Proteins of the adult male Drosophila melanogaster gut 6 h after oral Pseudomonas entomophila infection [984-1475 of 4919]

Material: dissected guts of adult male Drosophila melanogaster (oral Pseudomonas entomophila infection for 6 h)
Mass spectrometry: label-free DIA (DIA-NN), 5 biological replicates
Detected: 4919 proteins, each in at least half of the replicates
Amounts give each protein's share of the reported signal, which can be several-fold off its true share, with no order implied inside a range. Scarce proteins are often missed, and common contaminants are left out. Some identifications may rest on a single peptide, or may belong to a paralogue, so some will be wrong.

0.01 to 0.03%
128up (Guanylate binding protein 128up); 13506 (FI23916p1); 152078_at (glutaryl-CoA dehydrogenase (ETF)); 26-29-p (26-29kD-proteinase); AAF47782 (Uncharacterized protein, isoform E); Abcd1 (ATP-binding cassette sub-family D member 1); Abp1 (Drebrin-like protein); Acbp2 (Acyl-CoA-binding protein homolog); Acbp3 (Acyl-CoA binding protein 3, isoform A); Acox57D-p (Acyl-coenzyme A oxidase); Acp36DE (Accessory gland protein Acp36DE).
Acsf2 (Medium-chain acyl-CoA ligase ACSF2, mitochondrial); Act88F (Actin, indirect flight muscle); Ae2 (Anion exchange protein); ahcY (Adenosylhomocysteinase) from Pseudomonas entomophila; AIF (Putative apoptosis-inducing factor 1, mitochondrial); AIMP2 (Probable aminoacyl tRNA synthase complex-interacting multifunctional protein 2); alpha-PheRS (Phenylalanine--tRNA ligase alpha subunit); alphaSnap (Alpha-soluble NSF attachment protein); alphaTry (Trypsin alpha); Ank (Ankyrin, isoform B); anon-37B-2 (Calcium load-activated calcium channel).
anon-WO0140519.63 (RH58587p); anon-WO0172774.89 (Uncharacterized protein, isoform A); AP-1-2beta (AP complex subunit beta); AP-1gamma (AP-1 complex subunit gamma); AP-2alpha (AP-2 complex subunit alpha); AP-2sigma (AP complex subunit sigma); Ar5 (LD24679p); ArfGAP1 (ADP-ribosylation factor GTPase activating protein 1, isoform A); Arl8 (ADP-ribosylation factor-like protein 8); Arp2 (Actin-related protein 2); Arp3 (Actin-related protein 3).
Arpc1 (Actin-related protein 2/3 complex subunit); atpA (ATP synthase subunit alpha) from Pseudomonas entomophila; atpD (ATP synthase subunit beta) from Pseudomonas entomophila; Atx2 (Ataxin-2 homolog); bbc (Bb in a boxcar, isoform C); bbg (Big bang, isoform C); BcDNA:GH08902 (Aldose 1-epimerase); ben (Ubiquitin-conjugating enzyme E2 N); BEST:GH09876 (GH09876p); BEST:GH11240 (Bifunctional purine biosynthesis protein ATIC); BEST:GH22856 (Glycogen debranching enzyme).
Bhmt (Betaine-homocysteine S-methyltransferase); bonsai (Small ribosomal subunit protein uS15m); bsf (Bicoid stability factor); by (Blistery, isoform A); c12.2 (C12.2, isoform B); Calx (Na/Ca-exchange protein, isoform G); CASK (Peripheral plasma membrane protein CASK); CG10417 (Probable protein phosphatase CG10417); CG10977 (Uncharacterized protein, isoform F); CG11134 (Probable methylthioribulose-1-phosphate dehydratase); CG11334 (Methylthioribose-1-phosphate isomerase).
CG117799 (Mitochondrial import inner membrane translocase subunit TIM44); CG13364 (Translation machinery-associated protein 7 homolog); CG1354 (Obg-like ATPase 1); CG13612 (FI17420p1); CG18473 (Phosphotriesterase-related protein); CG3107 (Presequence protease, mitochondrial); CG3364 (GH17623p); CG3884 (SD23764p); CG45078 (Uncharacterized protein CG45078); CG4928 (UNC93-like protein); CG5721 (Armadillo repeat-containing protein 6 homolog).
CG7639 (SAM50-like protein CG7639); CG8635 (Zinc finger CCCH domain-containing protein 15 homolog); CG8907-RB (FI19927p1); CG9951 (Coiled-coil domain-containing protein 22 homolog); CIAPIN1 (Anamorsin homolog); ck (Myosin-VIIa); CkIalpha (Casein kinase I isoform alpha); CkIIalpha (Casein kinase II subunit alpha); Clc (Clathrin light chain); cni (Protein cornichon); Cnx99A (Calnexin 99A, isoform A).
Cortactin (Cortactin, isoform A); COX5B (Cytochrome c oxidase subunit 5B, isoform A); COX7A (Cytochrome c oxidase subunit 7A, mitochondrial); CT42567 (Putative inorganic phosphate cotransporter); ctp (Dynein light chain 1, cytoplasmic); CtsF (Cathepsin F); CtsL1 (Cathepsin L1); Cyp309a1 (Probable cytochrome P450 309a1); Cyp4ad1 (Probable cytochrome P450 4ad1); Cyp4d1 (Cytochrome P450 4d1); Cyp4d14 (Probable cytochrome P450 4d14).
Cyp6a20 (Probable cytochrome P450 6a20); Cyp6a21 (Probable cytochrome P450 6a21); Cyp6a8/Cyp6a21/Cyp6a18 (Cytochrome P450 6a8); Cyp6a9/Cyp6a21 (Cytochrome P450 6a9); Cyp6d4 (Probable cytochrome P450 6d4); Cyp9f3 (Cytochrome P450 9f3); D1 (Chromosomal protein D1); Dad1 (Dolichyl-diphosphooligosaccharide--protein glycosyltransferase subunit DAD1); dally (Division abnormally delayed protein); DCTN2-p50 (Dynactin subunit 2); Dlic (Dynein light intermediate chain).
Dmel\CG10472 (RE65433p); Dmel\CG10512 (Uncharacterized protein, isoform A); Dmel\CG10513 (GH13495p); Dmel\CG10911 (RE12410p); Dmel\CG11200 (Carbonyl reductase, isoform A); Dmel\CG11737 (RE12402p); Dmel\CG11771 (LD37516p); Dmel\CG11857 (Uncharacterized protein, isoform C); Dmel\CG12065 (Uncharacterized protein, isoform G); Dmel\CG12237 (LP01149p); Dmel\CG12926 (FI02944p).
Dmel\CG13284 (RE48687p); Dmel\CG13315 (GEO09635p1); Dmel\CG13850 (GH07286p); Dmel\CG13907 (GH22266p); Dmel\CG14657 (LD28447p); Dmel\CG1486 (Pyridoxal-dependent decarboxylase domain-containing protein 1); Dmel\CG15784 (IP13321p); Dmel\CG1648 (Uncharacterized protein, isoform B); Dmel\CG16749 (RE08710p); Dmel\CG16965 (MIP16835p1); Dmel\CG17224 (FI09636p).
Dmel\CG17593 (PAT complex subunit CCDC47); Dmel\CG1824 (Mitochondrial potassium channel ATP-binding subunit); Dmel\CG18765 (IP10846p); Dmel\CG1890 (Tubulin-specific chaperone A); Dmel\CG2681 (E3 ubiquitin-protein ligase); Dmel\CG2915 (Zinc carboxypeptidase A 1); Dmel\CG31098 (CHK domain-containing protein); Dmel\CG31373 (Peptide deformylase); Dmel\CG31810 (RE06583p); Dmel\CG32638 (FI19011p1); Dmel\CG33301 (Uncharacterized protein, isoform A).
Dmel\CG33926 (Uncharacterized protein, isoform A); Dmel\CG3420 (RE40412p); Dmel\CG3706 (EG:BACR7A4.20 protein); Dmel\CG3841 (Carboxylic ester hydrolase); Dmel\CG4598 (Enoyl-CoA delta isomerase 1, mitochondrial); Dmel\CG4872 (Ketimine reductase mu-crystallin); Dmel\CG5126 (LD42035p); Dmel\CG5510 (RE50040p); Dmel\CG5787 (LD23647p); Dmel\CG5793 (oxaloacetate tautomerase); Dmel\CG5854 (LD23561p).
Dmel\CG5921 (Uncharacterized protein, isoform D); Dmel\CG6299 (RH52220p); Dmel\CG6465 (N-acyl-aliphatic-L-amino acid amidohydrolase); Dmel\CG7322 (RH57257p); Dmel\CG7523 (Transmembrane protein 192); Dmel\CG7966 (Methanethiol oxidase); Dmel\CG8003 (LD35289p); Dmel\CG8774 (Aminopeptidase); Dmel\CG9281 (ATP-binding cassette sub-family F member 2); Drat (Death resistor Adh domain containing target, isoform C); Drp1 (Dynamin-1-like protein).
Ech1; Edem1 (alpha-1,2-Mannosidase); EG:BACR42I17.2 (EG:BACR42I17.2 protein); Eglp4 (Entomoglyceroporin 4, isoform F); eIF2Bdelta (Eukaryotic translation initiation factor 2B subunit delta, isoform A); eIF3i (Eukaryotic translation initiation factor 3 subunit I); eIF3j (Eukaryotic translation initiation factor 3 subunit J); eIF4E1 (Eukaryotic translation initiation factor 4E1); EMC2B (ER membrane protein complex subunit 2); EMC7 (ER membrane protein complex subunit 7); Ent2 (Equilibrative nucleoside transporter 2, isoform A).
Est-6 (Esterase-6); etaTry (Trypsin eta); fabA (3-hydroxydecanoyl-[acyl-carrier-protein] dehydratase) from Pseudomonas entomophila; Fer1HCH (Ferritin); Fit1 (Unc-112-related protein); Fkbp39 (39 kDa FK506-binding nuclear protein); Fkbp59 (FK506-binding protein 59); Fmo-2 (Flavin-containing monooxygenase); Fpps (Farnesyl pyrophosphate synthase); Fundc1 (RE45833p); Galphaq (G protein alpha q subunit).
Gart (Trifunctional purine biosynthetic protein adenosine-3); gas (carboxylesterase); glo (AT27789p); Glo1 (Lactoylglutathione lyase); glob1 (GEO09476p1); Glys (Glycogen [starch] synthase); Gp210 (Nuclear pore membrane glycoprotein 210); GstD7/GstD4/GstD2 (Glutathione S-transferase D7); GstE10 (Glutathione S transferase E10, isoform A); Hexo2 (Beta-N-acetylhexosaminidase); Hibadh (3-hydroxyisobutyrate dehydrogenase, mitochondrial).
HIP/HIP-R (Hsc70-interacting protein 1); Hip1 (Huntingtin interacting protein 1); His2A (Histone H2A); HisRS (Histidine--tRNA ligase); hlk (Lethal (2) 01289, isoform F); HnRNP-K (Heterogeneous nuclear ribonucleoprotein K, isoform C); htk (Hat-trick, isoform D); hutU (Urocanate hydratase) from Pseudomonas entomophila; Idgf4 (Chitinase-like protein Idgf4); IleRS (Isoleucine--tRNA ligase); infB (Translation initiation factor IF-2) from Pseudomonas entomophila.
Inx2 (Innexin inx2); iotaTry (Trypsin iota); Kank (Kank, isoform D); Kap-alpha3 (Importin subunit alpha); Karybeta3 (FI07923p); katG (Catalase-peroxidase) from Pseudomonas entomophila; Klc (Kinesin light chain); kra (Protein krasavietz); l(3)73Ah (Lethal (3) 73Ah, isoform A); LanB1 (Laminin subunit beta-1); lark (RNA-binding protein lark).
Lasp (LIM and SH3 domain protein Lasp); lic (Licorne); lig (Protein lingerer); Map205 (205 kDa microtubule-associated protein); mdu (Meduse); mew (Integrin alpha-PS1); Mic26-27 (MICOS complex subunit); MME1/colt (Mitochondrial magnesium exporter 1); Mo25 (Protein Mo25); mRpL15 (39S ribosomal protein L15, mitochondrial); mRpL2 (Mitochondrial ribosomal protein L2).
mRpL51 (Large ribosomal subunit protein mL51); mRpS2 (Mitochondrial ribosomal protein S2); MSBP (LD12946p); msk (D-Importin 7/RanBP7); mTTF (Transcription termination factor, mitochondrial); Naa15-16 (N(Alpha)-acetyltransferase 15/16, isoform A); ND-ACP (Acyl carrier protein, mitochondrial); ND-B14.5B (NADH dehydrogenase [ubiquinone] 1 subunit C2); ND-B15 (NADH dehydrogenase [ubiquinone] 1 beta subcomplex subunit 4); ND-PDSW (NADH dehydrogenase [ubiquinone] 1 beta subcomplex subunit 10); Ndae1 (Anion exchange protein).
Ndg (Nidogen); ninaD (FI02050p); NitFhit (Nitrilase and fragile histidine triad fusion protein NitFhit); nito (RNA-binding protein spenito); Non2 (LD45195p); Nop60B (H/ACA ribonucleoprotein complex subunit 4); Nopp140 (Nopp140, isoform E); Nsf2 (Vesicle-fusing ATPase 2); nst (Phosphoacetylglucosamine mutase); Ntf-2 (NTF2-related export protein); Nuak (Nuak1 ortholog, isoform M).
Nup358 (E3 SUMO-protein ligase RanBP2); Oat (Ornithine aminotransferase, mitochondrial); Obp99c (GEO07291p1); Obsc (Protein Obscurin); Oseg2 (Intraflagellar transport protein 172 homolog); P5CDh1 (Multifunctional fusion protein); Pak3 (Non-specific serine/threonine protein kinase); path (Proton-coupled amino acid transporter-like protein pathetic); pepA (Probable cytosol aminopeptidase) from Pseudomonas entomophila; Pex11ab (Peroxin 11); Pex16 (Peroxisomal membrane protein PEX16).
PF1 (PHD finger protein 12); Pgant6/Pgant4 (N-acetylgalactosaminyltransferase 6); pic (DNA damage-binding protein 1); pix (Protein Pixie); Pka-C1 (cAMP-dependent protein kinase catalytic subunit 1); Pmm2 (Phosphomannomutase); poe (Protein purity of essence); pont (RuvB-like helicase 1); Pp1-13C (Serine/threonine-protein phosphatase alpha-3 isoform); Pp1alpha-96A/flw (Serine/threonine-protein phosphatase alpha-1 isoform); Ppat-Dpck (Bifunctional phosphopantetheine adenylyltransferase - Dephospho-CoA kinase).
PpD3 (Protein-serine/threonine phosphatase); Prestin (FI18412p1); primo-1 (Low molecular weight phosphotyrosine protein phosphatase 1); Prosalpha2 (Proteasome subunit alpha type-2); Prosalpha4 (Proteasome subunit alpha type-7-1); Prosalpha5 (Proteasome subunit alpha type-5); Prosalpha6 (Proteasome subunit alpha type-1); Prps (Ribose-phosphate diphosphokinase); Prx4 (thioredoxin-dependent peroxiredoxin); Prx5 (Peroxiredoxin-5); PSEEN3893 (Putative pterin-4-alpha-carbinolamine dehydratase) from Pseudomonas entomophila.
PSEEN4469 (Nucleotide-binding protein PSEEN4469) from Pseudomonas entomophila; PSEEN5043 (UPF0312 protein PSEEN5043) from Pseudomonas entomophila; pst (GH06117p); puml (Pummelig, isoform A); QIL1 (MICOS complex subunit MIC13 homolog QIL1); r-l (Uridine 5'-monophosphate synthase); Rab18 (GH11193p); Rab6 (Ras-related protein Rab6); Rac2 (Ras-related protein Rac2); Ras85D (Ras-like protein 1); Reg-2 (Rhythmically expressed gene 2 protein).
Rheb (GTP-binding protein Rheb homolog); Rich (Guanine nucleotide exchange factor subunit Rich); rin (AT27578p); Rok (Rho-associated protein kinase); Rop (Protein ROP); rplD (Large ribosomal subunit protein uL4) from Pseudomonas entomophila; rplF (Large ribosomal subunit protein uL6) from Pseudomonas entomophila; rplK (Large ribosomal subunit protein uL11) from Pseudomonas entomophila; rplL (Large ribosomal subunit protein bL12) from Pseudomonas entomophila; rplM (Large ribosomal subunit protein uL13) from Pseudomonas entomophila; RpLP0-like (Ribosome assembly factor mrt4).
rpmA (Large ribosomal subunit protein bL27) from Pseudomonas entomophila; rpmI (Large ribosomal subunit protein bL35) from Pseudomonas entomophila; Rpn10 (26S proteasome non-ATPase regulatory subunit 4); Rpn12 (26S proteasome non-ATPase regulatory subunit 8); Rpn13 (Proteasomal ubiquitin receptor ADRM1 homolog); Rpn7 (26S proteasome non-ATPase regulatory subunit 6); Rpn8 (26S proteasome non-ATPase regulatory subunit 7); rpoA (DNA-directed RNA polymerase subunit alpha) from Pseudomonas entomophila; rpoC (DNA-directed RNA polymerase subunit beta') from Pseudomonas entomophila; RpS12 (Small ribosomal subunit protein eS12); rpsJ (Small ribosomal subunit protein uS10) from Pseudomonas entomophila.
rpsO (Small ribosomal subunit protein uS15) from Pseudomonas entomophila; rpsQ (Small ribosomal subunit protein uS17) from Pseudomonas entomophila; rpsS (Small ribosomal subunit protein uS19) from Pseudomonas entomophila; rpsT (Small ribosomal subunit protein bS20) from Pseudomonas entomophila; Rpt5 (26S proteasome regulatory complex subunit p50); rump (FI21236p1); ry (Xanthine dehydrogenase); Saf-B (Scaffold attachment factor B, isoform B); Sar1 (small monomeric GTPase); Sbds (Ribosome maturation protein SBDS); Sc2 (Very-long-chain enoyl-CoA reductase).
ScpX (Sterol carrier protein 2); Sdb (SAXO downstream of blistered); SF2 (Splicing factor, arginine/serine-rich 1); sgll (Pyridoxal 5'-phosphate synthase); SH3PX1 (Sorting nexin); shrb (Charged multivesicular body protein 4); SmD2 (Probable small nuclear ribonucleoprotein Sm D2); SmydA-9 (SET and MYND domain containing, arthropod-specific, member 9, isoform A); Snx6 (Sorting nexin 6, isoform B); Spase22-23 (Signal peptidase complex subunit 3); Spase25 (Signal peptidase complex subunit 2).
Spn28F (Serpin 28F); Spn42Da (Serpin 4); Spp (SD07518p); sqh (Myosin regulatory light chain sqh); Srp54k (Signal recognition particle 54 kDa protein); SrpRalpha (Signal recognition particle receptor subunit alpha homolog); stck (LIM domain-containing protein); Stt3B (Dolichyl-diphosphooligosaccharide--protein glycotransferase); sun (Protein stunted); Surf4 (Surfeit locus protein 4 homolog); Svil (Supervillin, isoform AE).
Synd (Syndapin, isoform C); tal (Transaldolase) from Pseudomonas entomophila; Tango1 (Transport and Golgi organization protein 1); TfIIS (Transcription elongation factor S-II); ThrRS (Threonine--tRNA ligase); tig (Trigger factor) from Pseudomonas entomophila; Tina-1 (Troponin C-akin-1 protein); tmod (Tropomodulin, isoform N); Tom20 (LD34461p); Tom40 (Mitochondrial import receptor subunit TOM40 homolog 1); TrpRS (Tryptophan--tRNA ligase).
Tsp29Fa (Tetraspanin); Tsp42Ef (Tetraspanin); ttm50 (Mitochondrial import inner membrane translocase subunit TIM50-C); Txl (AT08565p); tzn (Tenzing norgay, isoform C); uex (Unextended protein); Ufd1 (Ubiquitin fusion degradation protein 1 homolog); Ufm1 (Ubiquitin-fold modifier 1); Ugt37B1 (RE52038p); UQCR-6.4 (GEO11443p1); Uro (Uricase).
Usp14 (Ubiquitin carboxyl-terminal hydrolase); Usp5 (Ubiquitin carboxyl-terminal hydrolase); Vap33 (LD30122p); veil (5'-nucleotidase); Vps13 (Intermembrane lipid transfer protein Vps13); Vps29 (Vacuolar protein sorting-associated protein 29); Vps35 (Vacuolar protein sorting-associated protein 35); wrd (Well-rounded, isoform B); Yif1 (Yip1d-interacting factor 1, isoform C); YME1L (ATP-dependent zinc metalloprotease YME1L); Yqy (SD10554p).
Zasp66 (Z band alternatively spliced PDZ-motif protein 66, isoform E).

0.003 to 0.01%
ACSL1 (Long-chain-fatty-acid--CoA ligase); Adgf-D (Adenosine deaminase); adk (Adenylate kinase) from Pseudomonas entomophila; AIMP1 (AaRS-interacting multifunctional protein 1); Arpc3A (Actin-related protein 2/3 complex subunit 3); atl (Atlastin); Capr (Caprin homolog); Cbp53E (Calbindin-32); Cdc37 (Hsp90 co-chaperone Cdc37); CG11005 (LD44221p); CG11017 (Uncharacterized protein, isoform F); CG18238 (GH28815p); CG2640 (GH28833p); CG30022;CG30023 (Persulfide dioxygenase ETHE1, mitochondrial); CG31367 (Uncharacterized protein, isoform C); CG7483 (Eukaryotic initiation factor 4A-III); CG8306 (Putative fatty acyl-CoA reductase CG8306); chb (CLIP-associating protein).
Chro (Chromator, isoform A); Ciao1 (Probable cytosolic iron-sulfur protein assembly protein Ciao1); cindr (CIN85 and CD2AP related, isoform J); Coq8 (Coenzyme Q8); COX5A (Cytochrome c oxidase subunit 5A, mitochondrial); CT15357 (RE54577p); CT24026 (Alpha-galactosidase); Cyp4e2 (Cytochrome P450 4e2); CysRS (Cysteine--tRNA ligase, cytoplasmic); Daao1 (RE49860p); Dek (Dek, isoform B); der (GTPase Der) from Pseudomonas entomophila; DhpD (Guanine deaminase); Dmel\CG10086 (RE33762p); Dmel\CG10116 (Lipase domain-containing protein); Dmel\CG10184 (LD34157p); Dmel\CG11267 (10 kDa heat shock protein, mitochondrial); Dmel\CG14342 (IP04288p).
Dmel\CG14630 (Gamma-butyrobetaine dioxygenase); Dmel\CG18493 (Serine protease K12H4.7); Dmel\CG30122 (Uncharacterized protein, isoform C); Dmel\CG30339 (RE54230p); Dmel\CG30392 (Uncharacterized protein, isoform A); Dmel\CG3106 (GH10201p); Dmel\CG33966 (CRAL-TRIO domain-containing protein); Dmel\CG3734 (RE36938p); Dmel\CG4390 (S-formylglutathione hydrolase); Dmel\CG5112 (LD38433p); Dmel\CG5618 (LP10922p); Dmel\CG6195 (AT06125p); Dmel\CG6638 (Isovaleryl-CoA dehydrogenase, mitochondrial); Dmel\CG6733 (N-acyl-aliphatic-L-amino acid amidohydrolase); Dmel\CG7806 (LD42916p); Dmel\CG9784 (Uncharacterized protein, isoform C); eIF5B (Eukaryotic translation initiation factor 5B); ens (Ensconsin, isoform F).
Faf2 (Fas-associated factor 2, isoform A); fray (Non-specific serine/threonine protein kinase); Fuca (Putative alpha-L-fucosidase); Gnpda (Glucosamine-6-phosphate deaminase); Grx1 (Glutaredoxin-2, mitochondrial); HDAC1 (Histone deacetylase HDAC1); HmgZ (High mobility group protein Z); Ilk (Integrin linked kinase, isoform A); Inos (Inositol-3-phosphate synthase); Ist1 (IST1 homolog); Jheh2 (Epoxide hydrolase); Jon65Aiii (Uncharacterized protein, isoform A); kraken (Probable serine hydrolase); l(2)37Bb (FAD-dependent oxidoreductase domain-containing protein 1 homolog); l(3)80Fj (Lethal (3) 80Fj, isoform A); La (La protein homolog); larp (La-related protein 1); lqfR (Liquid facets-Related, isoform D).
MAPk-Ak2 (MAP kinase-activated protein kinase 2); Mct1 (EG:103B4.3 protein); mge (Mitochondrial import receptor subunit TOM22 homolog); mgr (Prefoldin subunit 3); Mpi (Mannose-6-phosphate isomerase); mt:ND3 (NADH-ubiquinone oxidoreductase chain 3); Nmt (Glycylpeptide N-tetradecanoyltransferase); Nop56 (Nucleolar protein 56); NT5E-2 (Ecto-5'-nucleotidase 2, isoform A); nudC (Nuclear migration protein nudC); osi (Electron transfer flavoprotein regulatory factor 1 homolog); P58IPK (LD25575p); Pex14 (Peroxisomal membrane protein PEX14); Pgant9 (Putative polypeptide N-acetylgalactosaminyltransferase 9); Ppcs (Phosphopantothenoylcysteine synthetase, isoform C); PPO1 (tyrosinase); PRL-1 (PRL-1 phosphatase); Ptcd3 (Small ribosomal subunit protein mS39).
purA (Adenylosuccinate synthetase) from Pseudomonas entomophila; purH (Bifunctional purine biosynthesis protein PurH) from Pseudomonas entomophila; pzg (LD15904p); Rad23 (UV excision repair protein RAD23); rept (RuvB-like helicase 2); rngo (AT13091p); rpoB (DNA-directed RNA polymerase subunit beta) from Pseudomonas entomophila; RpS21 (Small ribosomal subunit protein eS21); SC35 (LD32469p); Sec16 (Secretory 16, isoform I); Sec22 (Secretory 22, isoform B); Sec31 (Secretory 31, isoform D); ste24a (CAAX prenyl protease); Su(var)205 (Heterochromatin protein 1); Syt4 (FI18813p1); tau (Microtubule-associated protein); Tg (protein-glutamine gamma-glutamyltransferase); tolB (Tol-Pal system protein TolB) from Pseudomonas entomophila.
trsn (Translin); Ucp4A (RH64870p); Ugt35A1 (LD21102p); Usp7 (Ubiquitin carboxyl-terminal hydrolase 7); vanin-like (Vanin-like protein 1); VhaM9.7-b (V-type proton ATPase subunit); yata (N-terminal kinase-like protein); Yp1 (Vitellogenin-1); Zip99C (Zinc transporter ZIP13 homolog).